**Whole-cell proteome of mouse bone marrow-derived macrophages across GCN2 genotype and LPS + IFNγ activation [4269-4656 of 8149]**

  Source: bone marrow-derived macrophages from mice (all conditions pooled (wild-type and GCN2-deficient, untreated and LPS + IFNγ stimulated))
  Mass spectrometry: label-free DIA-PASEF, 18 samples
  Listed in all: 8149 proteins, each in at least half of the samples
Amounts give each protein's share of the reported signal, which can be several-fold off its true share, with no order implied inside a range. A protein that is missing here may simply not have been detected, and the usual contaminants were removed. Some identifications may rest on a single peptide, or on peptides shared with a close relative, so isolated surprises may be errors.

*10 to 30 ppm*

  8030462N17Rik
  9930111J21Rik2
  Aagab
  Acot13
  Acss2
  Afg1l
  Agpat2
  Ahctf1
  Aif1
  Ak6
  Akap8l
  Akt1s1
  Alg9
  Alkbh5
  Ankzf1
  Anln
  Ap4e1
  Ap5z1
  Arhgef11
  Arid1b
  Arid2
  Arid4b
  Arl5b
  Arrdc1
  Asf1a
  Atad2
  Ate1
  Atp11c
  Atp13a2
  Avl9
  B4galt3
  Bckdha
  Bcl7b
  Bloc1s5
  Bms1
  Bnip1
  Brcc3
  Btg1
  Calhm2
  Camlg
  Camsap2
  Capn7
  Carnmt1
  Ccdc167
  Ccdc50
  Ccdc86
  Ccnk
  Ccny
  Cd200
  Cd300a
  Cd300lf
  Cd81
  Cd82
  Cdan1
  Cdc16
  Cdc34
  Cdc42ep4
  Cdk13
  Cep350
  Cep55
  Cetn3
  Champ1
  Chchd6
  Chrac1
  Clcn4
  Clec4a
  Clec4d
  Clpp
  Cog1
  Col6a3
  Coq3
  Coq6
  Coq9
  Cox20
  Cpq
  Cry1
  Crybg1
  Csad
  Cul4a
  Cutc
  Cxxc1
  Cyb5r4
  Cyfip2
  Cyth1
  Daam1
  Dcun1d5
  Ddx20
  Ddx52
  Decr2
  Def6
  Dhx36
  Dido1
  Dnah3
  Dnajb4
  Dnajc14
  Dnase1l1
  Dnttip2
  Dock4
  Dynlrb1
  Ear1
  Eif2b2
  Elmod2
  Elp2
  Emilin2
  Eng
  Enpp1
  Erc1
  Ergic3
  Ero1b
  F13b
  Fahd2a
  Fam136a
  Fam20b
  Fam234a
  Fam98a
  Fam98c
  Fap
  Fbxo30
  Fcf1
  Fdx2
  Flcn
  Fundc2
  Fyn
  Fyttd1
  Gaa
  Gab2
  Gabarapl1
  Gca
  Gcc2
  Gdap2
  Gemin5
  Get1
  Ggct
  Gpatch11
  Gpr108
  Grsf1
  Gsk3a
  Gtf3c3
  Gtpbp10
  Gxylt1
  H2-T24
  Hax1
  Hdac4
  Heatr5b
  Hfe
  Hibch
  Homer3
  Hs2st1
  Ifi203
  Igsf8
  Il2rg
  Inpp5b
  Ints10
  Ints5
  Irf7
  Isca2
  Itch
  Itfg1
  Itgb3
  Itpr3
  Jak3
  Kdm4c
  Kgd4
  Kif16b
  Kif20a
  Kifbp
  Klhdc4
  Kti12
  Kyat3
  Leng1
  Lhpp
  Lin52
  Lmf2
  Lpl
  Lrba
  Lrrc41
  Lrrc8a
  Lrrc8c
  Luzp1
  Lyrm4
  Lzic
  Maged2
  Mboat7
  Mcfd2
  Mdn1
  Med12
  Med15
  Med16
  Med30
  Mertk
  Micu1
  Micu2
  Mindy2
  Mllt1
  Mmgt1
  Mocs2
  Mocs3
  Mpc1
  Mrpl18
  Mrpl34
  Mrps33
  Mst1
  Mta1
  Mthfr
  Mtor
  Mtres1
  Naprt
  Nbl1
  Nectin2
  Nfxl1
  Nhp2
  Noc2l
  Nop9
  Nox3
  Nsa2
  Nt5c3b
  Nup43
  Nvl
  Nxt2
  Obscn
  Oxsm
  P2ry6
  P4ha2
  Paip2b/Paip2
  Palld
  Pam16
  Pbxip1
  Pde6d
  Pdp1
  Peds1
  Pex16
  Pglyrp2
  Phactr2
  Phf10
  Phkb
  Phpt1
  Pi4kb
  Pih1d1
  Pla2g7
  Plekhb2
  Plin2
  Plxnd1
  Poglut2
  Pold3
  Pole
  Polr1a
  Pom121
  Ppa2
  Ppil3
  Ppp4r2
  Prim1
  Prim2
  Prmt3
  Prpf38a
  Psmg3
  Ptgds
  Ptpn7
  Ptpro
  Pum1
  Pwp2
  Qtrt1
  Rab24
  Rabac1
  Rabl3
  Rasal3
  Rbm27
  Rbm28
  Rcor3
  Reep3
  Relch
  Rex1bd
  Rexo4
  Rfx1
  Rgl1
  Rgs1
  Rgs19
  Rhot2
  Ribc1
  Rilpl2
  Rimoc1
  Rmc1
  Rnf113a2
  Rpl7l1
  Rpp25l
  Rprd1a
  Rps27a
  Rps6kb1
  Rrp15
  Rtp4
  Scaf1
  Scarb1
  Scfd2
  Serinc3
  Setd2
  Sgf29
  Sil1
  Slbp
  Slc30a7
  Slc35a2
  Slc35a4
  Slc35f6
  Slc7a6
  Slc9a6
  Slc9a7
  Slfn9
  Slmap
  Smndc1
  Smpd1
  Smpd2
  Snap47
  Snx16
  Sos2
  Spag7
  Spart
  Spin2c
  Stk11ip
  Stn1
  Strip1
  Svil
  Tab1
  Tango2
  Taok2
  Tbc1d2
  Tbc1d24
  Tbc1d8b
  Tbl1x
  Tbrg4
  Tgs1
  Thbs3
  Tigar
  Tlr3
  Tlr8
  Tm9sf1
  Tmed1
  Tmem120a
  Tmem14c
  Tmem59
  Tmem63a
  Tmem70
  Tmppe
  Tnfrsf1b
  Tnpo2
  Tor1a
  Tox4
  Trabd2b
  Triap1
  Trim47
  Trio
  Triobp
  Trmt1l
  Trmt6
  Tsc22d3
  Tsc22d4
  Tsen34
  Ttc4
  Tubgcp4
  Txnip
  Tyk2
  Uap1
  Ube2c
  Ube2d1
  Ube2e1
  Ubl3
  Ublcp1
  Ubr7
  Unc119b
  Usb1
  Utp3
  Utp4
  Vamp2
  Vezt
  Vps37b
  Vrk3
  Vti1a
  Wasl
  Wdr13
  Wdr45b
  Wdr48
  Wdr75
  Whr1
  Xrcc1
  Ybx3
  Ythdc1
  Zcchc2
  Zdhhc17
  Zfpl1
  Znf593
  Znrd2